# copA-II (Copper resistance protein A), Pseudomonas putida

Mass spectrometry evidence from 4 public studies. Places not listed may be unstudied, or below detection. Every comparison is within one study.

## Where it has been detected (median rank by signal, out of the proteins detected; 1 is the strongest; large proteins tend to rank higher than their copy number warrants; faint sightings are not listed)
• cultured cells  #1300 of 2600 (3 studies, 520 to 1900)

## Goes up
• CRISPRi PP_0368+PP_0437 vs control strain, in Pseudomonas putida KT2440 CRISPRi strains engineered for isoprenol production: 2.6-fold (n=3)
• CRISPRi PP_0368+PP_0751+PP_0813 vs control strain, in Pseudomonas putida KT2440 CRISPRi strains engineered for isoprenol production: 2.1-fold (n=3)
• CRISPRi PP_0812+PP_0813+PP_0814 vs control strain, in Pseudomonas putida KT2440 CRISPRi strains engineered for isoprenol production: 2.2-fold (n=3)
• CRISPRi PP_0812+PP_2136 vs control strain, in Pseudomonas putida KT2440 CRISPRi strains engineered for isoprenol production: 2.8-fold (n=3)

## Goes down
• CRISPRi PP_0751+PP_4191 vs control strain, in Pseudomonas putida KT2440 CRISPRi strains engineered for isoprenol production: 3.3-fold (n=3)
• 50 uM PQQ vs DMSO, start-phase culture, in Pseudomonas putida KT2440 cells: 2.3-fold (n=4)
• acetate vs glucose as sole carbon source, in rhamnolipid-producing Pseudomonas putida JAG1 (KT2440 derivative) cells grown in M9 mineral medium: 3.1-fold (n=5)